**RAD54 DNA repair and recombination protein RAD54 in Saccharomyces cerevisiae [P32863]**

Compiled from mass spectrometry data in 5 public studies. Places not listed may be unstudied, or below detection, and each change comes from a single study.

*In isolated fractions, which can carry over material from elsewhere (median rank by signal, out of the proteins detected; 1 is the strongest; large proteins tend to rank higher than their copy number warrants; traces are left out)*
- cultured cells, chromatin | no. 760 of 4600 (1 study)

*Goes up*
- Saccharomyces cerevisiae chemostat cultures at dilution rate 0.2 per hour | nitrogen limitation (C/N 30) vs carbon limitation | 1.6x (n=2)
- Saccharomyces cerevisiae chemostat cultures at dilution rate 0.2 per hour | nitrogen limitation (C/N 50) vs carbon limitation | 1.8x (n=2)
- Saccharomyces cerevisiae chemostat cultures at dilution rate 0.2 per hour | nitrogen limitation (C/N 115) vs carbon limitation | 1.9x (n=2)
- chromatin fraction of alpha-factor G1-arrested Saccharomyces cerevisiae cells | Zeocin vs untreated, in wild-type cells | 1.6x (n=3)

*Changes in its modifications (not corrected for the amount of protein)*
- T132 phosphorylation (P32863): Saccharomyces cerevisiae cells grown in synthetic dextrose complete medium | rapamycin for 1 h vs untreated, in npr1 deletion cells | 1.6x higher (n=3)
- T132 phosphorylation (P32863): Saccharomyces cerevisiae wild-type cells grown in synthetic dextrose complete medium | nitrogen starvation vs exponential growth, wild type | 2.1x lower (n=6)